Title: PF3D7_1009200 (Ribonuclease, putative) in Plasmodium falciparum

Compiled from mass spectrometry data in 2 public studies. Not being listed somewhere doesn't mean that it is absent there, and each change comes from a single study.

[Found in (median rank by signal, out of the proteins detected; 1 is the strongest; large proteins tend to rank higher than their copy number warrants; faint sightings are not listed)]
cultured cells; #1400 of 4100 (1 study)
gametocytes; #1700 of 4300 (1 study)
asexual blood stage (Plasmodium falciparum with Homo sapiens); #2500 of 5900 (1 study)

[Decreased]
Plasmodium falciparum gametocytes in cultured human red blood cells | GD1 knockout vs wild type, day 5 | 1.8-fold (n=5)